# PF3D7_0516800 (AP2 domain transcription factor AP2-O2, putative), Plasmodium falciparum [Q8I3U0]

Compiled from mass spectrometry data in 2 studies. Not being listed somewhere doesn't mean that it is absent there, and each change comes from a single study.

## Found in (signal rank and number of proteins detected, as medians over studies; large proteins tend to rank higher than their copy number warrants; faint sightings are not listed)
* gametocytes	no. 1400 of 4300 (1 study)
* cultured cells	no. 1900 of 3900 (2 studies, 1700 to 2100)

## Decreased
* GD1 knockout vs wild type, day 5 [Plasmodium falciparum gametocytes in cultured human red blood cells]: 1.6-fold (n=5)